# A0A287LUS2 – Uncharacterized protein in Hordeum vulgare

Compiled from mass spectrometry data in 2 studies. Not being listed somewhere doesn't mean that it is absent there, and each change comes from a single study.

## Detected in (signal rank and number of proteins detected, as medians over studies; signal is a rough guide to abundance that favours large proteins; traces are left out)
- root	no. 150 of 1900 (1 study)
- shoot	no. 220 of 1800 (1 study)
- root tip	no. 1200 of 3900 (1 study)

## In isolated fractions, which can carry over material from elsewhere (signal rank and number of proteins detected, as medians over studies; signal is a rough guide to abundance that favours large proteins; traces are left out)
- root tip, chromosomes	no. 380 of 3400 (1 study)
- root tip, chromosome-depleted fraction	no. 670 of 4200 (1 study)